Macaca fascicularis CCT8 (T-complex protein 1 subunit theta)

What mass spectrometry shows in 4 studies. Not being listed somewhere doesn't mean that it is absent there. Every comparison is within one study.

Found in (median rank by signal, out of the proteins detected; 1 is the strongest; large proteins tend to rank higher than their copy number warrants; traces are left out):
- sperm — rank 66 of 1500 (1 study)
- spinal cord — rank 250 of 5200 (1 study)
- cerebral cortex — rank 390 of 5300 (1 study)
- liver — rank 530 of 4300 (1 study)

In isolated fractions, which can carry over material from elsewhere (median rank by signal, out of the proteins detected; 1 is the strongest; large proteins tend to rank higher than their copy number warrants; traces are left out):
- cerebral cortex, synaptosomes — rank 470 of 7900 (1 study)